TIGR02281 family clan AA aspartic protease (PA4048), Pseudomonas aeruginosa [Q9HWY0]

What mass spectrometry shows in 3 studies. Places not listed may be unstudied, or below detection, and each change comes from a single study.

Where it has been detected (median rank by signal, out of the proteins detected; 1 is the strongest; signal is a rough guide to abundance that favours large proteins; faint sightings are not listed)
  cultured cells (Pseudomonas aeruginosa with Pseudomonas phage phiKZ)  #1400 of 2700 (1 study)
  cultured cells  #2300 of 3800 (1 study)

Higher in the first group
  oxaborole-resistant mutant 5 vs wild type [Pseudomonas aeruginosa cultured in LB medium to early stationary phase]: quantified only in Mutant 5 (n=4)
  oxaborole-resistant mutant 11 vs wild type [Pseudomonas aeruginosa cultured in LB medium to early stationary phase]: quantified only in Mutant 11 (n=4)

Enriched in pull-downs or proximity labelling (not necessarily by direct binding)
  50 µM D3 probe enrichment vs DMSO [streptavidin enrichments of D3 probe-labelled proteins from Pseudomonas aeruginosa PAO1 cells]: quantified only in D3 50 µM (n=4)